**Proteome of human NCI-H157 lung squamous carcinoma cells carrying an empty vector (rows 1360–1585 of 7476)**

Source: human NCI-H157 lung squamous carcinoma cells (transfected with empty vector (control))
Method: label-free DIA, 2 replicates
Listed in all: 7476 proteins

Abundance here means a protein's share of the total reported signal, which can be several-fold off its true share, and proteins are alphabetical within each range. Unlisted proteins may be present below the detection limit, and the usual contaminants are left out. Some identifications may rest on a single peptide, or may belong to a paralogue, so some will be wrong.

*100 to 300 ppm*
DNAJB11 – DnaJ homolog subfamily B member 11
GLS – Glutaminase kidney isoform, mitochondrial
HSPBP1 – Hsp70-binding protein 1
MYADM – Myeloid-associated differentiation marker

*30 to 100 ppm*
ABCG2 – Broad substrate specificity ATP-binding cassette transporter ABCG2
ACACA – Acetyl-CoA carboxylase 1
ACY1 – Aminoacylase-1
AFG3L2 – Mitochondrial inner membrane m-AAA protease component AFG3L2
AGPS – Alkyldihydroxyacetonephosphate synthase, peroxisomal
AIFM1 – Apoptosis-inducing factor 1, mitochondrial
AKR1B10 – Aldo-keto reductase family 1 member B10
ALCAM – CD166 antigen
ALPP – Alkaline phosphatase, placental type
ANXA4 – Annexin A4
AP1B1 – AP-1 complex subunit beta-1
AP3B1 – AP-3 complex subunit beta-1
AP3M1 – AP-3 complex subunit mu-1
AQR – RNA helicase aquarius
ARAP1 – Arf-GAP with Rho-GAP domain, ANK repeat and PH domain-containing protein 1
ARFIP2 – Arfaptin-2
ARL6IP1 – ADP-ribosylation factor-like protein 6-interacting protein 1
ATG3 – Ubiquitin-like-conjugating enzyme ATG3
ATP5F1E – ATP synthase F(1) complex subunit epsilon, mitochondrial
ATP6V1A – V-type proton ATPase catalytic subunit A
ATP6V1G1 – V-type proton ATPase subunit G 1
BAG3 – BAG family molecular chaperone regulator 3
BCCIP – BRCA2 and CDKN1A-interacting protein
CARHSP1 – Calcium-regulated heat-stable protein 1
CBLN4 – Cerebellin-4
CCAR2 – Cell cycle and apoptosis regulator protein 2
CD59 – CD59 glycoprotein
CHMP2A – Charged multivesicular body protein 2a
CHMP4A – Charged multivesicular body protein 4a
CLASP1 – CLIP-associating protein 1
CLPTM1 – Putative lipid scramblase CLPTM1
CNDP2 – Cytosolic non-specific dipeptidase
CNOT11 – CCR4-NOT transcription complex subunit 11
CNP – 2',3'-cyclic-nucleotide 3'-phosphodiesterase
COASY – Bifunctional coenzyme A synthase
COPS2 – COP9 signalosome complex subunit 2
COX7A2L – Cytochrome c oxidase subunit 7A2-like, mitochondrial
CSK – Tyrosine-protein kinase CSK
CSTF2 – Cleavage stimulation factor subunit 2
CUL4A – Cullin-4A
CYP4F2 – Cytochrome P450 4F2
CYRIB – CYFIP-related Rac1 interactor B
DAG1 – Dystroglycan 1
DDAH1 – N(G),N(G)-dimethylarginine dimethylaminohydrolase 1
DDX52 – Probable ATP-dependent RNA helicase DDX52
DFFA – DNA fragmentation factor subunit alpha
DHX30 – ATP-dependent RNA helicase DHX30
DPP3 – Dipeptidyl peptidase 3
DR1 – Protein Dr1
DRG1 – Developmentally-regulated GTP-binding protein 1
ECHDC1 – Ethylmalonyl-CoA decarboxylase
ECI2 – Enoyl-CoA delta isomerase 2
EDC4 – Enhancer of mRNA-decapping protein 4
EFHD2 – EF-hand domain-containing protein D2
EHD1 – EH domain-containing protein 1
EIF2A – Eukaryotic translation initiation factor 2A
EIF2B3 – Translation initiation factor eIF2B subunit gamma
EMG1 – Ribosomal RNA small subunit methyltransferase NEP1
EPB41L1 – Band 4.1-like protein 1
EPS8L2 – Epidermal growth factor receptor kinase substrate 8-like protein 2
ERLIN2 – Erlin-2
EXOSC10 – Exosome complex component 10
FAM120A – Constitutive coactivator of PPAR-gamma-like protein 1
FAU – Ubiquitin-like FUBI-ribosomal protein eS30 fusion protein
FBXO22 – F-box only protein 22
FHL2 – Four and a half LIM domains protein 2
FKBP9 – Peptidyl-prolyl cis-trans isomerase FKBP9
FLYWCH2 – FLYWCH family member 2
FTSJ3 – pre-rRNA 2'-O-ribose RNA methyltransferase FTSJ3
GAPVD1 – GTPase-activating protein and VPS9 domain-containing protein 1
GBE1 – 1,4-alpha-glucan-branching enzyme
GEMIN5 – Gem-associated protein 5
GGCT – Gamma-glutamylcyclotransferase
GIPC1 – PDZ domain-containing protein GIPC1
GLOD4 – Glyoxalase domain-containing protein 4
GPKOW – G-patch domain and KOW motifs-containing protein
GPS1 – COP9 signalosome complex subunit 1
GRB2 – Growth factor receptor-bound protein 2
GTF2F2 – General transcription factor IIF subunit 2
GYG1 – Glycogenin-1
H1-0 – Histone H1.0
HACD3 – Very-long-chain (3R)-3-hydroxyacyl-CoA dehydratase 3
HEATR1 – HEAT repeat-containing protein 1
HEATR3 – HEAT repeat-containing protein 3
HECTD1 – E3 ubiquitin-protein ligase HECTD1
HK2 – Hexokinase-2
HLA-C – HLA class I histocompatibility antigen, C alpha chain
HMGB3 – High mobility group protein B3
IDH3B – Isocitrate dehydrogenase [NAD] subunit beta, mitochondrial
IDI1 – Isopentenyl-diphosphate Delta-isomerase 1
IKBIP – Inhibitor of nuclear factor kappa-B kinase-interacting protein
IMP3 – U3 small nucleolar ribonucleoprotein protein IMP3
IST1 – IST1 homolog
ITGA6 – Integrin alpha-6
IVD – Isovaleryl-CoA dehydrogenase, mitochondrial
KDM2A – Lysine-specific demethylase 2A
KIF21A – Kinesin-like protein KIF21A
KIF2C – Kinesin-like protein KIF2C
KNOP1 – Lysine-rich nucleolar protein 1
KPNA6 – Importin subunit alpha-7
KRT19 – Keratin, type I cytoskeletal 19
L1CAM – Neural cell adhesion molecule L1
LAMTOR3 – Ragulator complex protein LAMTOR3
LETM1 – Mitochondrial proton/calcium exchanger protein
LIMS1 – LIM and senescent cell antigen-like-containing domain protein 1
LMO7 – LIM domain only protein 7
LRBA – Lipopolysaccharide-responsive and beige-like anchor protein
LRRC47 – Leucine-rich repeat-containing protein 47
LRRK1 – Leucine-rich repeat serine/threonine-protein kinase 1
MAP4K4 – Mitogen-activated protein kinase kinase kinase kinase 4
MISP – Mitotic interactor and substrate of PLK1
MLKL – Mixed lineage kinase domain-like protein
MOB1A – MOB kinase activator 1A
MRI1 – Methylthioribose-1-phosphate isomerase
MRPL22 – Large ribosomal subunit protein uL22m
MRPL49 – Large ribosomal subunit protein mL49
MRPS16 – Small ribosomal subunit protein bS16m
MRPS23 – Small ribosomal subunit protein mS23
MRPS26 – Small ribosomal subunit protein mS26
MRPS27 – Small ribosomal subunit protein mS27
MRPS6 – Small ribosomal subunit protein bS6m
MRPS7 – Small ribosomal subunit protein uS7m
MTAP – S-methyl-5'-thioadenosine phosphorylase
MUC1 – Mucin-1
MYH14 – Myosin-14
NAPA – Alpha-soluble NSF attachment protein
NAPRT – Nicotinate phosphoribosyltransferase
NDUFA3 – NADH dehydrogenase [ubiquinone] 1 alpha subcomplex subunit 3
NDUFB3 – NADH dehydrogenase [ubiquinone] 1 beta subcomplex subunit 3
NDUFS7 – NADH dehydrogenase [ubiquinone] iron-sulfur protein 7, mitochondrial
NDUFS8 – NADH dehydrogenase [ubiquinone] iron-sulfur protein 8, mitochondrial
NIT2 – Omega-amidase NIT2
NOC2L – Nucleolar complex protein 2 homolog
NOP10 – H/ACA ribonucleoprotein complex subunit 3
NOSIP – Nitric oxide synthase-interacting protein
NRBP1 – Nuclear receptor-binding protein
NTPCR – Cancer-related nucleoside-triphosphatase
NUCB1 – Nucleobindin-1
NUP210 – Nuclear pore membrane glycoprotein 210
NUP62 – Nuclear pore glycoprotein p62
OAT – Ornithine aminotransferase, mitochondrial
OCIAD1 – OCIA domain-containing protein 1
P4HA1 – Prolyl 4-hydroxylase subunit alpha-1
PABPN1 – Polyadenylate-binding protein 2
PAFAH1B1 – Platelet-activating factor acetylhydrolase IB subunit beta
PC – Pyruvate carboxylase, mitochondrial
PDE12 – 2',5'-phosphodiesterase 12
PEA15 – Astrocytic phosphoprotein PEA-15
PES1 – Pescadillo homolog
PGM3 – Phosphoacetylglucosamine mutase
PITPNB – Phosphatidylinositol transfer protein beta isoform
PPIE – Peptidyl-prolyl cis-trans isomerase E
PPIL3 – Peptidyl-prolyl cis-trans isomerase-like 3
PPL – Periplakin
PPP2R2A – Serine/threonine-protein phosphatase 2A 55 kDa regulatory subunit B alpha isoform
PPP3CA – Protein phosphatase 3 catalytic subunit alpha
PPP4C – Serine/threonine-protein phosphatase 4 catalytic subunit
PREP – Prolyl endopeptidase
PRKAR1A – cAMP-dependent protein kinase type I-alpha regulatory subunit
PRKAR2A – cAMP-dependent protein kinase type II-alpha regulatory subunit
PRKCI – Protein kinase C iota type
PSIP1 – PC4 and SFRS1-interacting protein
PSMB3 – Proteasome subunit beta type-3
PSMB4 – Proteasome subunit beta type-4
PUS1 – Pseudouridylate synthase 1 homolog
PYGL – Glycogen phosphorylase, liver form
RAB5B – Ras-related protein Rab-5B
RAB5IF – GEL complex subunit OPTI
RAB8B – Ras-related protein Rab-8B
RAP1BL – Ras-related protein Rap-1b-like protein
RECQL – ATP-dependent DNA helicase Q1
RELA – Transcription factor p65
RFC4 – Replication factor C subunit 4
RO60 – RNA-binding protein RO60
RPA1 – Replication protein A 70 kDa DNA-binding subunit
RPS23 – Small ribosomal subunit protein uS12
RPS6KA3 – Ribosomal protein S6 kinase alpha-3
RRS1 – Ribosome biogenesis regulatory protein homolog
RTF1 – RNA polymerase-associated protein RTF1 homolog
RTN3 – Reticulon-3
SEH1L – Nucleoporin SEH1
SF1 – Splicing factor 1
SGTA – Small glutamine-rich tetratricopeptide repeat-containing protein alpha
SH3GL2 – Endophilin-A1
SKIC8 – Superkiller complex protein 8
SLC67A1 – Solute carrier family 67 member A1
SNAP23 – Synaptosomal-associated protein 23
SOD2 – Superoxide dismutase [Mn], mitochondrial
SRP72 – Signal recognition particle subunit SRP72
SRPRA – Signal recognition particle receptor subunit alpha
SRSF5 – Serine/arginine-rich splicing factor 5
SUPV3L1 – ATP-dependent RNA helicase SUPV3L1, mitochondrial
SWAP70 – Switch-associated protein 70
TAP2 – Antigen peptide transporter 2
TCEA1 – Transcription elongation factor A protein 1
TES – Testin
TIPRL – TIP41-like protein
TM9SF4 – Transmembrane 9 superfamily member 4
TMOD3 – Tropomodulin-3
TNKS1BP1 – 182 kDa tankyrase-1-binding protein
TOMM34 – Mitochondrial import receptor subunit TOM34
TOMM5 – Mitochondrial import receptor subunit TOM5 homolog
TOMM70 – Mitochondrial import receptor subunit TOM70
TP53BP1 – TP53-binding protein 1
TPR – Nucleoprotein TPR
TRAM1 – Translocating chain-associated membrane protein 1
TSFM – Elongation factor Ts, mitochondrial
TYMS – Thymidylate synthase
UBE2E3 – Ubiquitin-conjugating enzyme E2 E3
UBE2T – Ubiquitin-conjugating enzyme E2 T
UBR4 – E3 ubiquitin-protein ligase UBR4
UBR5 – E3 ubiquitin-protein ligase UBR5
UCK1 – Uridine-cytidine kinase 1
UFD1 – Ubiquitin recognition factor in ER-associated degradation protein 1
UQCRC1 – Cytochrome b-c1 complex subunit 1, mitochondrial
VPS29 – Vacuolar protein sorting-associated protein 29
WDR18 – WD repeat-containing protein 18
WWC3 – Protein WWC3
XPNPEP1 – Xaa-Pro aminopeptidase 1
YARS2 – Tyrosine--tRNA ligase, mitochondrial
ZMPSTE24 – CAAX prenyl protease 1 homolog
ZRANB2 – Zinc finger Ran-binding domain-containing protein 2